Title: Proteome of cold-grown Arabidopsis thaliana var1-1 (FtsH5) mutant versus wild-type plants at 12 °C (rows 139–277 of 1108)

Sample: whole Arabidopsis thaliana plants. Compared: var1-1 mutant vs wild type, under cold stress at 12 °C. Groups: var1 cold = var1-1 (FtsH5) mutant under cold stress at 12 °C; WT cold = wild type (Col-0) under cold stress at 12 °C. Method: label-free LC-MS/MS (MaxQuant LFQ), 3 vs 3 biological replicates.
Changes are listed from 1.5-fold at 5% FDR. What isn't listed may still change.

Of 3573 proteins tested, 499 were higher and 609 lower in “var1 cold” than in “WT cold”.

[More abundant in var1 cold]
- EXL4 (Protein EXORDIUM-like 4) — 6.7×, 3/3 agree, q=4e-05
- MEE13.8 (P-loop containing nucleoside triphosphate hydrolases superfamily protein) — 6.7×, 3/3 agree, q=0.001
- CAD5 (Cinnamyl alcohol dehydrogenase 5) — 6.7×, 3/3 agree, q=0.005
- STP13 (Sugar transport protein 13) — 6.5×, 3/3 agree, q=9e-05
- MWD22.17 (Ubiquinol-cytochrome C chaperone family protein) — 6.5×, 2/2 agree, q=0.02
- At5g19240 (Uncharacterized GPI-anchored protein At5g19240) — 6.2×, 3/3 agree, q=0.0003
- PME61 (Probable pectinesterase/pectinesterase inhibitor 61) — 6.2×, 3/3 agree, q=0.0005
- CTF2B (FAD/NAD(P)-binding oxidoreductase family protein) — 6.1×, 3/3 agree, q=0.01
- At1g60730 (Probable aldo-keto reductase 5) — 6×, 3/3 agree, q=0.0003
- At4g03200 (Catalytics) — 5.9×, 3/3 agree, q=0.01
- At4g09750 (NAD(P)-binding Rossmann-fold superfamily protein) — 5.9×, 3/3 agree, q=0.02
- PPDK (Pyruvate, phosphate dikinase 1, chloroplastic) — 5.8×, 3/3 agree, q=9e-06
- F24M12.40 (soluble epoxide hydrolase) — 5.6×, 3/3 agree, q=0.008
- PTAC3 (Plastid transcriptionally active 3) — 5.6×, 3/3 agree, q=0.04
- DPL1 (Sphingosine-1-phosphate lyase) — 5.4×, 3/3 agree, q=0.001
- LOX2 (Lipoxygenase 2, chloroplastic) — 5.3×, 3/3 agree, q=9e-05
- NIT4 (Bifunctional nitrilase/nitrile hydratase NIT4) — 5.2×, 3/3 agree, q=0.0005
- ALDH2B7 (Aldehyde dehydrogenase family 2 member B7, mitochondrial) — 5.2×, 3/3 agree, q=0.03
- EDS1 (Protein EDS1) — 5.2×, 3/3 agree, q=0.0002
- HIR3 (Hypersensitive-induced response protein 3) — 5.1×, 3/3 agree, q=5e-05
- CWINV1 (Beta-fructofuranosidase, insoluble isoenzyme CWINV1) — 5.1×, 3/3 agree, q=6e-05
- At5g45510 (Probable disease resistance protein At5g45510) — 5×, 3/3 agree, q=0.01
- ESM1 (GDSL esterase/lipase ESM1) — 5×, 3/3 agree, q=2e-05
- LETM1 (Mitochondrial proton/calcium exchanger protein) — 5×, 3/3 agree, q=0.001
- PLDGAMMA1 (Phospholipase D gamma 1) — 5×, 3/3 agree, q=0.004
- At1g18270 (Ketose-bisphosphate aldolase class-II family protein) — 4.8×, 3/3 agree, q=9e-05
- At1g52780 (RING-type E3 ubiquitin transferase) — 4.6×, 3/3 agree, q=0.002
- SVR1 (Putative ribosomal large subunit pseudouridine synthase SVR1, chloroplastic) — 4.6×, 3/3 agree, q=0.005
- At1g02360 (At1g02360) — 4.4×, 3/3 agree, q=0.02
- At4g20830 (Berberine bridge enzyme-like 19) — 4.4×, 3/3 agree, q=0.007
- NAS3 (Nicotianamine synthase 3) — 4.4×, 3/3 agree, q=0.02
- UGT73C6 (UDP-glycosyltransferase 73C6) — 4.4×, 2/2 agree, q=0.004
- FDH1 (Formate dehydrogenase, chloroplastic/mitochondrial) — 4.3×, 3/3 agree, q=1e-05
- GDH2 (Glutamate dehydrogenase 2) — 4.2×, 3/3 agree, q=1e-05
- MO2 (Monooxygenase 2) — 4.2×, 3/3 agree, q=0.002
- PDIL1-2 (Protein disulfide isomerase-like 1-2) — 4.2×, 3/3 agree, q=0.0002
- AGD5 (ADP-ribosylation factor GTPase-activating protein AGD5) — 4.1×, 2/2 agree, q=0.008
- At2g23120 (Expressed protein) — 4.1×, 3/3 agree, q=0.008
- CRK28 (Cysteine-rich receptor-like protein kinase 28) — 4×, 3/3 agree, q=9e-05
- GH3.15 (Indole-3-acetic acid-amido synthetase GH3.15) — 4×, 3/3 agree, q=0.04
- At1g55090 (Glutamine-dependent NAD(+) synthetase) — 4×, 3/3 agree, q=0.04
- IBR3 (Probable acyl-CoA dehydrogenase IBR3) — 3.9×, 3/3 agree, q=0.003
- P4H2 (Prolyl 4-hydroxylase 2) — 3.9×, 3/3 agree, q=0.01
- RFS6 (Probable galactinol--sucrose galactosyltransferase 6) — 3.8×, 3/3 agree, q=0.0007

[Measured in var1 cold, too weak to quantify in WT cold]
- At2g43620 (Endochitinase At2g43620) — 3/3 replicates
- PEARLI4 (Phospholipase-like protein (PEARLI 4) family protein) — 3/3 replicates
- NIFU4 (NifU-like protein 4, mitochondrial) — 3/3 replicates
- STR15 (Rhodanese-like domain-containing protein 15, chloroplastic) — 3/3 replicates
- XTH23 (Probable xyloglucan endotransglucosylase/hydrolase protein 23) — 3/3 replicates
- At3g60450 (Phosphoglycerate mutase family protein) — 3/3 replicates
- BGLU16 (Beta-glucosidase 16) — 3/3 replicates
- SSB2 (Nucleic acid-binding, OB-fold-like protein) — 3/3 replicates
- DIN4 (2-oxoisovalerate dehydrogenase subunit beta 2, mitochondrial) — 3/3 replicates
- At4g12290 (Amine oxidase) — 3/3 replicates
- CYP71B23 (Cytochrome P450 71B23) — 3/3 replicates
- At4g18930 (Cyclic phosphodiesterase) — 3/3 replicates
- BGLU10 (Beta-glucosidase 10) — 3/3 replicates
- ADT1 (Arogenate dehydratase/prephenate dehydratase 1, chloroplastic) — 3/3 replicates
- MVP1 (Inactive GDSL esterase/lipase-like protein 25) — 3/3 replicates
- At5g18470 (Curculin-like (Mannose-binding) lectin family protein) — 3/3 replicates

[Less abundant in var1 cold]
- CYP28 (Peptidyl-prolyl cis-trans isomerase CYP28, chloroplastic) — 23×, 2/2 agree, q=7e-05
- RBCS-2B/RBCS-3B (Ribulose bisphosphate carboxylase small subunit 2B, chloroplastic) — 23×, 3/3 agree, q=9e-06
- NTRC (NADPH-dependent thioredoxin reductase 3) — 21×, 3/3 agree, q=0.0006
- CHLP (Geranylgeranyl diphosphate reductase, chloroplastic) — 19×, 3/3 agree, q=9e-06
- TL29 (Thylakoid lumenal 29 kDa protein, chloroplastic) — 17×, 3/3 agree, q=9e-06
- FKBP16-3 (Peptidyl-prolyl cis-trans isomerase FKBP16-3, chloroplastic) — 17×, 2/2 agree, q=0.0002
- PPC3 (Phosphoenolpyruvate carboxylase 3) — 17×, 3/3 agree, q=0.0003
- atpE (ATP synthase epsilon chain, chloroplastic) — 16×, 2/2 agree, q=0.0004
- REC2 (Protein REDUCED CHLOROPLAST COVERAGE 2) — 16×, 3/3 agree, q=0.0003
- TL20.3 (Thylakoid lumenal protein TL20.3, chloroplastic) — 15×, 2/2 agree, q=0.0002
- BCA1 (Beta carbonic anhydrase 1, chloroplastic) — 15×, 3/3 agree, q=8e-06
- PATL2 (Patellin-2) — 15×, 3/3 agree, q=0.002
- psbE (Cytochrome b559 subunit alpha) — 14×, 3/3 agree, q=1e-05
- TLL1 (Triacylglycerol lipase-like 1) — 14×, 3/3 agree, q=0.002
- GPAT4 (Glycerol-3-phosphate 2-O-acyltransferase 4) — 14×, 3/3 agree, q=7e-05
- F13I12.120 (Thylakoid soluble phosphoprotein) — 14×, 3/3 agree, q=0.0004
- PGRL1A (PGR5-like protein 1A, chloroplastic) — 13×, 3/3 agree, q=0.0002
- MOJ9.20 (Eukaryotic aspartyl protease family protein) — 13×, 3/3 agree, q=0.0001
- At4g02530 (Thylakoid lumenal 16.5 kDa protein, chloroplastic) — 13×, 3/3 agree, q=0.0001
- PSAE2 (Photosystem I reaction center subunit IV B, chloroplastic) — 12×, 3/3 agree, q=9e-06
- PPD6 (PsbP domain-containing protein 6, chloroplastic) — 12×, 2/2 agree, q=3e-05
- atpB (ATP synthase subunit beta, chloroplastic) — 12×, 3/3 agree, q=9e-06
- ATPC1 (ATP synthase gamma chain 1, chloroplastic) — 12×, 3/3 agree, q=8e-06
- BGLU21 (Beta-glucosidase 21) — 11×, 3/3 agree, q=2e-05
- petB (Cytochrome b6) — 11×, 2/2 agree, q=0.0002
- PSBT (Photosystem II 5 kDa protein, chloroplastic) — 11×, 2/2 agree, q=0.004
- AHA11/AHA4 (ATPase 11, plasma membrane-type) — 10×, 2/2 agree, q=0.002
- FBA5 (Fructose-bisphosphate aldolase 5, cytosolic) — 10×, 3/3 agree, q=0.002
- PLR1 (Pyridoxal reductase, chloroplastic) — 8.9×, 2/2 agree, q=0.0003
- ATPD (ATP synthase subunit delta, chloroplastic) — 8.8×, 3/3 agree, q=0.0002
- HCF244 (Protein HIGH CHLOROPHYLL FLUORESCENCE PHENOTYPE 244, chloroplastic) — 8.4×, 3/3 agree, q=9e-05
- PSBS (Photosystem II 22 kDa protein, chloroplastic) — 8.3×, 3/3 agree, q=1e-05
- rbcL (Ribulose bisphosphate carboxylase large chain) — 8.3×, 3/3 agree, q=7e-06
- MFP1 (MAR-binding filament-like protein 1) — 8×, 3/3 agree, q=0.007
- RBCS-1A (Ribulose bisphosphate carboxylase small subunit 1A, chloroplastic) — 7.9×, 3/3 agree, q=4e-05
- HHL1 (Protein HHL1, chloroplastic) — 7.6×, 3/3 agree, q=0.0007
- PER23 (Peroxidase 23) — 7.4×, 2/2 agree, q=0.002
- At4g27700 (Rhodanese-like domain-containing protein 14, chloroplastic) — 7.3×, 3/3 agree, q=4e-05
- MPH1 (Protein MAINTENANCE OF PSII UNDER HIGH LIGHT 1) — 7.2×, 3/3 agree, q=0.0001
- FLU (Protein FLUORESCENT IN BLUE LIGHT, chloroplastic) — 7.2×, 3/3 agree, q=0.0003
- MAM1 (Methylthioalkylmalate synthase 1, chloroplastic) — 7.1×, 2/2 agree, q=0.001
- MET1 (Protein MET1, chloroplastic) — 7×, 3/3 agree, q=0.0001
- TIC62 (Protein TIC 62, chloroplastic) — 6.9×, 3/3 agree, q=0.006
- GSTU25 (Glutathione S-transferase U25) — 6.8×, 3/3 agree, q=0.0002
- FTSH2 (ATP-dependent zinc metalloprotease FTSH 2, chloroplastic) — 6.7×, 3/3 agree, q=4e-05

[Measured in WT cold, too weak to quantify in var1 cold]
- PNSL3 (Photosynthetic NDH subunit of lumenal location 3, chloroplastic) — 3/3 replicates
- PAP8 (Probable plastid-lipid-associated protein 8, chloroplastic) — 3/3 replicates
- RD22 (BURP domain protein RD22) — 3/3 replicates
- PNSL1 (Photosynthetic NDH subunit of lumenal location 1, chloroplastic) — 3/3 replicates
- At1g70820 (phosphoglucomutase (alpha-D-glucose-1,6-bisphosphate-dependent)) — 3/3 replicates
- PER67 (Peroxidase 67) — 3/3 replicates
- LQY1 (Protein disulfide-isomerase LQY1, chloroplastic) — 3/3 replicates
- ZCW7 (ZCW7) — 3/3 replicates
- FKBP65 (Peptidyl-prolyl cis-trans isomerase FKBP65) — 3/3 replicates
- GBSS1 (Granule-bound starch synthase 1, chloroplastic/amyloplastic) — 3/3 replicates
- FKBP18 (Peptidyl-prolyl cis-trans isomerase FKBP18, chloroplastic) — 3/3 replicates
- ndhJ (NAD(P)H-quinone oxidoreductase subunit J, chloroplastic) — 3/3 replicates
- CCD4 (Probable carotenoid cleavage dioxygenase 4, chloroplastic) — 3/3 replicates
- AGO4 (Protein argonaute 4) — 3/3 replicates
- AGD12 (ADP-ribosylation factor GTPase-activating protein AGD12) — 3/3 replicates
- ndhS (NAD(P)H-quinone oxidoreductase subunit S, chloroplastic) — 3/3 replicates
- TEB (Protein TEEBE) — 3/3 replicates
- FTRA1 (Ferredoxin-thioredoxin reductase subunit A1, chloroplastic) — 3/3 replicates
- MAGL16 (Alpha/beta-Hydrolases superfamily protein) — 3/3 replicates
- TRM112A (Multifunctional methyltransferase subunit TRM112 homolog A) — 3/3 replicates
- APX6 (Putative L-ascorbate peroxidase 6) — 3/3 replicates
- ndhU (NAD(P)H-quinone oxidoreductase subunit U, chloroplastic) — 3/3 replicates
- FKBP20-2 (Peptidyl-prolyl cis-trans isomerase FKBP20-2, chloroplastic) — 3/3 replicates
- SDF2 (Stromal cell-derived factor 2-like protein) — 3/3 replicates
- BDX (Protein BIIDXI) — 3/3 replicates
- PNSL4 (Photosynthetic NDH subunit of lumenal location 4, chloroplastic) — 3/3 replicates
- PLA2-ALPHA (Phospholipase A2-alpha) — 3/3 replicates
- At4g24930 (Thylakoid lumenal 17.9 kDa protein, chloroplastic) — 3/3 replicates
- PPD4 (PsbP domain-containing protein 4, chloroplastic) — 3/3 replicates
- NFYC1/NFYC4 (Nuclear transcription factor Y subunit C-1) — 3/3 replicates
- FKBP19 (Peptidyl-prolyl cis-trans isomerase FKBP19, chloroplastic) — 3/3 replicates
- At1g74640 (Alpha/beta-Hydrolases superfamily protein) — 3/3 replicates
- RPT2 (Root phototropism protein 2) — 3/3 replicates
- At4g24780 (Probable pectate lyase 18) — 3/3 replicates